## THUMPD1 (THUMP domain-containing protein 1), Bos taurus [Q24K03]

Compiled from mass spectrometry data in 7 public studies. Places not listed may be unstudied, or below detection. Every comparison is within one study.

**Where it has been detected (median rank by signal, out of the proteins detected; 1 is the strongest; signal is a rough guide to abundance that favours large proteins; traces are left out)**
* testis	#1200 of 4400 (1 study)
* blastocyst	#1100 of 2300 (1 study)
* anterior pituitary	#2100 of 3800 (1 study)
* arcuate nucleus	#2500 of 4300 (1 study)
* myoblasts	#2900 of 4800 (1 study)
* kidney	#3100 of 5200 (1 study)
* granulosa cells	#2700 of 4100 (1 study)